== Schizosaccharomyces pombe DNA repair protein rhp7 (rhp7) ==

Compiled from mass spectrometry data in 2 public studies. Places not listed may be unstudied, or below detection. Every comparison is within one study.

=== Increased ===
Schizosaccharomyces pombe whole-cell lysates; phosphate-free medium for 4 h vs before starvation: 1.4-fold
Schizosaccharomyces pombe whole-cell lysates; phosphate-free medium for 8 h vs before starvation: 1.8-fold
Schizosaccharomyces pombe whole-cell lysates; phosphate-free medium for 12 h vs before starvation: 1.9-fold
Schizosaccharomyces pombe whole-cell lysates; phosphate-free medium for 24 h vs before starvation: 2.3-fold

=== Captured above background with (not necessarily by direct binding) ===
anti-GFP pull-downs of MNase-solubilized chromatin from fission yeast cells; GFP-CENP-A (Cnp1) pull-down vs untagged control: 41-fold (n=4)